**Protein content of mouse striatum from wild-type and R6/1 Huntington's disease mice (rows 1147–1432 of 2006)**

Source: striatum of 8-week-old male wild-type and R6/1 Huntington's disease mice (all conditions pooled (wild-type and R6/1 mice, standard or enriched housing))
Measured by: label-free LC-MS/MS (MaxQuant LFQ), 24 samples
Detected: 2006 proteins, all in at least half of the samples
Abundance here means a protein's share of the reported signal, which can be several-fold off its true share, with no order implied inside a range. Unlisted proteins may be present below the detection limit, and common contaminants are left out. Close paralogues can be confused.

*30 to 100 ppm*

| symbol | protein |
| --- | --- |
| Abr | Active breakpoint cluster region-related protein |
| Acaa1a/Acaa1b | 3-ketoacyl-CoA thiolase A, peroxisomal |
| Acadl | Long-chain specific acyl-CoA dehydrogenase, mitochondrial |
| Ache | Acetylcholinesterase |
| Acot9/Acot10 | Acyl-coenzyme A thioesterase 9, mitochondrial |
| Acy1 | Aminoacylase-1 |
| Adam23 | Disintegrin and metalloproteinase domain-containing protein 23 |
| Adgrl1 | Adhesion G protein-coupled receptor L1 |
| Adissp | Adipose-secreted signaling protein |
| Adk | Adenosine kinase |
| Adss1 | Adenylosuccinate synthetase isozyme 1 |
| Agap3 | Arf-GAP with GTPase, ANK repeat and PH domain-containing protein 3 |
| Agfg1 | Arf-GAP domain and FG repeat-containing protein 1 |
| Ak4 | Adenylate kinase 4, mitochondrial |
| Akr1b10 | Aldo-keto reductase family 1, member B10 (aldose reductase) |
| Aldh9a1 | 4-trimethylaminobutyraldehyde dehydrogenase |
| Alg2 | Alpha-1,3/1,6-mannosyltransferase ALG2 |
| Apmap | Adipocyte plasma membrane-associated protein |
| App | Amyloid-beta precursor protein |
| Arfgap1 | ADP-ribosylation factor GTPase-activating protein 1 |
| Arhgap44 | Rho GTPase-activating protein 44 |
| Armc1 | Armadillo repeat-containing protein 1 |
| Astn1 | Astrotactin-1 |
| Atad3a | ATPase family AAA domain-containing protein 3A |
| Atat1 | Alpha-tubulin N-acetyltransferase 1 |
| Atp2b4 | Plasma membrane calcium-transporting ATPase 4 |
| Atp6v1g1 | V-type proton ATPase subunit G 1 |
| Atp6v1g2 | V-type proton ATPase subunit G 2 |
| Bag6 | Large proline-rich protein BAG6 |
| Brk1 | Protein BRICK1 |
| Brsk1 | Serine/threonine-protein kinase BRSK1 |
| Cacng8 | Voltage-dependent calcium channel gamma-8 subunit |
| Cacybp | Calcyclin-binding protein |
| Cadm1 | Cell adhesion molecule 1 |
| Camk1d | Calcium/calmodulin-dependent protein kinase type 1D |
| Camkk2 | Calcium/calmodulin-dependent protein kinase kinase 2 |
| Capns1 | Calpain small subunit 1 |
| Cd82 | CD82 antigen |
| Cdh2 | Cadherin-2 |
| Celf2 | CUGBP Elav-like family member 2 |
| Chchd6 | MICOS complex subunit Mic25 |
| Cmas | N-acylneuraminate cytidylyltransferase |
| Cnksr2 | Connector enhancer of kinase suppressor of ras 2 |
| Cntfr | Ciliary neurotrophic factor receptor subunit alpha |
| Copa | Coatomer subunit alpha |
| Copb1 | Coatomer subunit beta |
| Copb2 | Coatomer subunit beta' |
| Cops8 | COP9 signalosome complex subunit 8 |
| Cpe | Carboxypeptidase E |
| Cryz | Quinone oxidoreductase |
| Cse1l | Exportin-2 |
| Csnk2a2 | Casein kinase II subunit alpha' |
| Cstb | Cystatin-B |
| Cttnbp2 | Cortactin-binding protein 2 |
| Cul5 | Cullin-5 |
| Cyp46a1 | Cholesterol 24-hydroxylase |
| Cyria | CYFIP-related Rac1 interactor A |
| Dclk2 | Serine/threonine-protein kinase DCLK2 |
| Dctn4 | Dynactin subunit 4 |
| Decr1 | 2,4-dienoyl-CoA reductase [(3E)-enoyl-CoA-producing], mitochondrial |
| Diras1 | GTP-binding protein Di-Ras1 |
| Dnaja1 | DnaJ homolog subfamily A member 1 |
| Dnaja3 | DnaJ homolog subfamily A member 3, mitochondrial |
| Dtd1 | D-aminoacyl-tRNA deacylase 1 |
| Dync1i2 | Cytoplasmic dynein 1 intermediate chain 2 |
| Dync1li2 | Cytoplasmic dynein 1 light intermediate chain 2 |
| Dynlt3 | Dynein light chain Tctex-type 3 |
| Eea1 | Early endosome antigen 1 |
| Ehd1 | EH domain-containing protein 1 |
| Eif3a | Eukaryotic translation initiation factor 3 subunit A |
| Eif3b | Eukaryotic translation initiation factor 3 subunit B |
| Eif4a1 | Eukaryotic initiation factor 4A-I |
| Elob | Elongin-B |
| Enoph1 | Enolase-phosphatase E1 |
| Ephx2 | Bifunctional epoxide hydrolase 2 |
| Epm2aip1 | EPM2A-interacting protein 1 |
| Eps15l1 | Epidermal growth factor receptor substrate 15-like 1 |
| Erh | Enhancer of rudimentary homolog |
| Ermn | Ermin |
| Fam177a1 | Protein FAM177A1 |
| Farsb | Phenylalanine--tRNA ligase beta subunit |
| Fermt2 | Fermitin family homolog 2 |
| Fhl1 | Four and a half LIM domains protein 1 |
| Fkbp3 | Peptidyl-prolyl cis-trans isomerase FKBP3 |
| Fkbp4 | Peptidyl-prolyl cis-trans isomerase FKBP4 |
| Fkbp8 | Peptidyl-prolyl cis-trans isomerase FKBP8 |
| Flot1 | Flotillin-1 |
| Fxr1 | RNA-binding protein FXR1 |
| Gabarapl2 | Gamma-aminobutyric acid receptor-associated protein-like 2 |
| Gabrb2/Gabrb1 | Gamma-aminobutyric acid receptor subunit beta-2 |
| Gad1 | Glutamate decarboxylase 1 |
| Gart | Trifunctional purine biosynthetic protein adenosine-3 |
| Gatd1 | Glutamine amidotransferase-like class 1 domain-containing protein 1 |
| Ggt7 | Glutathione hydrolase 7 |
| Gja1 | Gap junction alpha-1 protein |
| Glrx5 | Glutaredoxin-related protein 5, mitochondrial |
| Gmpr | GMP reductase 1 |
| Gna13 | Guanine nucleotide-binding protein subunit alpha-13 |
| Gnl1 | Guanine nucleotide-binding protein-like 1 |
| Gprin1 | G protein-regulated inducer of neurite outgrowth 1 |
| Gprin3 | G protein-regulated inducer of neurite outgrowth 3 |
| Gria3 | Glutamate receptor 3 |
| Grpel1 | GrpE protein homolog 1, mitochondrial |
| Hars1 | Histidine--tRNA ligase, cytoplasmic |
| Hectd4 | HECT domain E3 ubiquitin protein ligase 4 |
| Hibch | 3-hydroxyisobutyryl-CoA hydrolase, mitochondrial |
| Hint2 | Adenosine 5'-monophosphoramidase HINT2 |
| Hmox2 | Heme oxygenase 2 |
| Hnrnpdl | Heterogeneous nuclear ribonucleoprotein D-like |
| Hp1bp3 | Heterochromatin protein 1-binding protein 3 |
| Hspa2 | Heat shock-related 70 kDa protein 2 |
| Htt | Huntingtin |
| Ilf2 | Interleukin enhancer-binding factor 2 |
| Impact | Protein IMPACT |
| Ipo5 | Importin-5 |
| IPO7 | Importin-7 |
| Isoc2a | Isochorismatase domain-containing protein 2A |
| Itsn1 | Intersectin-1 |
| Jam3 | Junctional adhesion molecule C |
| Kars1 | Lysine--tRNA ligase |
| Kctd16 | BTB/POZ domain-containing protein KCTD16 |
| Khdrbs1 | KH domain-containing, RNA-binding, signal transduction-associated protein 1 |
| Kif1a | Kinesin-like protein KIF1A |
| Kif5b | Kinesin-1 heavy chain |
| Kpna3 | Importin subunit alpha-4 |
| Ktn1 | Kinectin |
| Lactb | Serine beta-lactamase-like protein LACTB, mitochondrial |
| Lgi3 | Leucine-rich repeat LGI family member 3 |
| Llgl1 | Lethal(2) giant larvae protein homolog 1 |
| Lrpap1 | Alpha-2-macroglobulin receptor-associated protein |
| Lrrc47 | Leucine-rich repeat-containing protein 47 |
| Lrrc59 | Leucine-rich repeat-containing protein 59 |
| M6pr | Cation-dependent mannose-6-phosphate receptor |
| Macroh2a2 | Core histone macro-H2A.2 |
| Map1lc3b | Microtubule-associated protein 1 light chain 3 beta |
| Map6d1 | MAP6 domain-containing protein 1 |
| Mark2 | Serine/threonine-protein kinase MARK2 |
| Mat2b | Methionine adenosyltransferase 2 subunit beta |
| Mff | Mitochondrial fission factor |
| Mfn2 | Mitofusin-2 |
| Micos13 | MICOS complex subunit MIC13 |
| Micu3 | Calcium uptake protein 3, mitochondrial |
| Mob4 | MOB-like protein phocein |
| Mobp | Myelin-associated oligodendrocyte basic protein |
| Mras | Ras-related protein M-Ras |
| Mrpl12 | Large ribosomal subunit protein bL12m |
| Mtdh | Protein LYRIC |
| Mthfd1l | Monofunctional C1-tetrahydrofolate synthase, mitochondrial |
| Myadm | Myeloid-associated differentiation marker |
| Mydgf | Myeloid-derived growth factor |
| Myef2 | Myelin expression factor 2 |
| Myo1d | Unconventional myosin-Id |
| Nampt | Nicotinamide phosphoribosyltransferase |
| Naxe | NAD(P)H-hydrate epimerase |
| Ndufb3 | NADH dehydrogenase [ubiquinone] 1 beta subcomplex subunit 3 |
| Nebl | LIM zinc-binding domain-containing Nebulette |
| Nfs1 | Cysteine desulfurase |
| Nif3l1 | NIF3-like protein 1 |
| Nit2 | Omega-amidase NIT2 |
| Nol3 | Nucleolar protein 3 |
| Nova2 | RNA-binding protein Nova-2 |
| Nras | GTPase NRas |
| Nrxn3 | Neurexin-3 |
| Nt5c | 5'(3')-deoxyribonucleotidase, cytosolic type |
| Nudc | Nuclear migration protein nudC |
| Nudt3 | Diphosphoinositol polyphosphate phosphohydrolase 1 |
| OSBP | Oxysterol-binding protein 1 |
| Osbpl8 | Oxysterol-binding protein-related protein 8 |
| PA2G4 | Proliferation-associated protein 2G4 |
| Padi2 | Protein-arginine deiminase type-2 |
| Pak2 | Serine/threonine-protein kinase PAK 2 |
| Pdcd5 | Programmed cell death protein 5 |
| Pde1a | Dual specificity calcium/calmodulin-dependent 3',5'-cyclic nucleotide phosphodiesterase 1A |
| Pdia4 | Protein disulfide-isomerase A4 |
| Pdk3 | [Pyruvate dehydrogenase (acetyl-transferring)] kinase isozyme 3, mitochondrial |
| Picalm | Phosphatidylinositol-binding clathrin assembly protein |
| Pip4k2b | Phosphatidylinositol 5-phosphate 4-kinase type-2 beta |
| Plcl2 | Inactive phospholipase C-like protein 2 |
| Plpp3 | Phospholipid phosphatase 3 |
| Plppr4 | Phospholipid phosphatase-related protein type 4 |
| Pmpca | Mitochondrial-processing peptidase subunit alpha |
| Ppm1a | Protein phosphatase 1A |
| Ppm1f | Protein phosphatase 1F |
| Ppm1h | Protein phosphatase 1H |
| Ppp6c | Serine/threonine-protein phosphatase 6 catalytic subunit |
| Prepl | Prolyl endopeptidase-like |
| Prmt1 | Protein arginine N-methyltransferase 1 |
| Prpf19 | Pre-mRNA-processing factor 19 |
| Prxl2a | Peroxiredoxin-like 2A |
| Psmb3 | Proteasome subunit beta type-3 |
| Psmd13 | 26S proteasome non-ATPase regulatory subunit 13 |
| Psmd4 | 26S proteasome non-ATPase regulatory subunit 4 |
| Psmd5 | 26S proteasome non-ATPase regulatory subunit 5 |
| Psmd6 | 26S proteasome non-ATPase regulatory subunit 6 |
| Pspc1 | Paraspeckle component 1 |
| Ptk2b | Protein-tyrosine kinase 2-beta |
| Pygm | Glycogen phosphorylase, muscle form |
| Rab22a | Ras-related protein Rab-22A |
| Rab3gap1 | Rab3 GTPase-activating protein catalytic subunit |
| Rab4b | Ras-related protein Rab-4B |
| Rab5a | Ras-related protein Rab-5A |
| Rab5b | Ras-related protein Rab-5B |
| Rap2a/Rap2c | Ras-related protein Rap-2a |
| Rapgef2 | Rap guanine nucleotide exchange factor 2 |
| Rars1 | Arginine--tRNA ligase, cytoplasmic |
| Rbbp4 | Histone-binding protein RBBP4 |
| Rbbp9 | Serine hydrolase RBBP9 |
| Rbm14 | RNA-binding protein 14 |
| Rcn1 | Reticulocalbin-1 |
| Rdh14 | Retinol dehydrogenase 14 |
| Rdx | Radixin |
| Reep2 | Receptor expression-enhancing protein 2 |
| Relch | RAB11-binding protein RELCH |
| Rgs9 | Regulator of G-protein signaling 9 |
| Rims1 | Regulating synaptic membrane exocytosis protein 1 |
| Rnh1 | Ribonuclease inhibitor |
| Rpl13a | Large ribosomal subunit protein uL13 |
| Rpl22 | Large ribosomal subunit protein eL22 |
| Rpl26 | Large ribosomal subunit protein uL24 |
| Rpn2 | Dolichyl-diphosphooligosaccharide--protein glycosyltransferase subunit 2 |
| Rps10 | Small ribosomal subunit protein eS10 |
| Rps11 | Small ribosomal subunit protein uS17 |
| Rps14 | Small ribosomal subunit protein uS11 |
| Rps15a | Small ribosomal subunit protein uS8 |
| Rps27 | Small ribosomal subunit protein eS27 |
| Sae1 | SUMO-activating enzyme subunit 1 |
| Scai | Protein SCAI |
| Scn2b | Sodium channel regulatory subunit beta-2 |
| Sdhc | Succinate dehydrogenase cytochrome b560 subunit, mitochondrial |
| Sec22b | Vesicle-trafficking protein SEC22b |
| Sec23a | Protein transport protein Sec23A |
| Setd7 | Histone-lysine N-methyltransferase SETD7 |
| Sf3b3 | Splicing factor 3B subunit 3 |
| Sh3bgrl | Adapter Sh3bgrl |
| Sh3bgrl2 | SH3 domain-binding glutamic acid-rich-like protein 2 |
| Sik3 | Serine/threonine-protein kinase SIK3 |
| Slc18a2 | Synaptic vesicular amine transporter |
| Slc25a46 | Mitochondrial outer membrane protein SLC25A46 |
| Slc2a1 | Solute carrier family 2, facilitated glucose transporter member 1 |
| Slc30a3 | Probable proton-coupled zinc antiporter SLC30A3 |
| Slc4a10 | Sodium-driven chloride bicarbonate exchanger |
| Slc6a17 | Sodium-dependent neutral amino acid transporter SLC6A17 |
| Snx2 | Sorting nexin-2 |
| Snx27 | Sorting nexin-27 |
| Snx6 | Sorting nexin-6 |
| Sorbs1 | Sorbin and SH3 domain-containing protein 1 |
| Sptbn4 | Spectrin beta chain |
| Src | Proto-oncogene tyrosine-protein kinase Src |
| Ssb | Lupus La protein homolog |
| Stk32c | Serine/threonine-protein kinase 32C |
| Stoml2 | Stomatin-like protein 2, mitochondrial |
| Strn3 | Striatin-3 |
| Stum | Protein stum homolog |
| Stx12 | Syntaxin-12 |
| Stxbp5 | Syntaxin-binding protein 5 |
| Sumo2 | Small ubiquitin-related modifier 2 |
| Tbcb | Tubulin-folding cofactor B |
| Thop1 | Thimet oligopeptidase |
| Timm8a1/Timm8a2 | Mitochondrial import inner membrane translocase subunit Tim8 A |
| Tmem11 | Transmembrane protein 11, mitochondrial |
| Tmod1 | Tropomodulin-1 |
| Tollip | Toll-interacting protein |
| Tom1 | Target of Myb1 membrane trafficking protein |
| Tomm22 | Mitochondrial import receptor subunit TOM22 homolog |
| Tomm40 | Mitochondrial import receptor subunit TOM40 homolog |
| Tpp1 | Tripeptidyl-peptidase 1 |
| Tra2b | Transformer-2 protein homolog beta |
| Trap1 | Heat shock protein 75 kDa, mitochondrial |
| Trappc3 | Trafficking protein particle complex subunit 3 |
| Trim3 | Tripartite motif-containing protein 3 |
| Tsn | Translin |
| Tst | Thiosulfate sulfurtransferase |
| Txnl1 | Thioredoxin-like protein 1 |
| U2af2 | Splicing factor U2AF 65 kDa subunit |
| Uba3 | NEDD8-activating enzyme E1 catalytic subunit |
| Ubqln2 | Ubiquilin-2 |
| Uggt1 | UDP-glucose:glycoprotein glucosyltransferase 1 |
| Unc13a | Protein unc-13 homolog A |
| Upf1 | Regulator of nonsense transcripts 1 |
| Vgf | Neurosecretory protein VGF |
| Wars1 | Tryptophan--tRNA ligase, cytoplasmic |
| Wasf3 | Actin-binding protein WASF3 |
| Wdr13 | WD repeat-containing protein 13 |
| Xpnpep1 | Xaa-Pro aminopeptidase 1 |
| Xpo7 | Exportin-7 |
| Yars1 | Tyrosine--tRNA ligase, cytoplasmic |